**5567399 (Nuclear protein localization) in Aedes aegypti**

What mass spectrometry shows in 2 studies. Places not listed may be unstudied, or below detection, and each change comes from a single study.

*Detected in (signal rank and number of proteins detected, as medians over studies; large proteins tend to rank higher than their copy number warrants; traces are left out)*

- testis (Aedes aegypti with Wolbachia pipientis)	#860 of 2400 (1 study)
- Aag-2 cells	#870 of 1400 (1 study)
- Aag-2 cells (Aedes aegypti with Chikungunya virus)	#880 of 1300 (1 study)

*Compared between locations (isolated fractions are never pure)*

- Aedes aegypti | early embryo vs testis | 11× lower (n=3)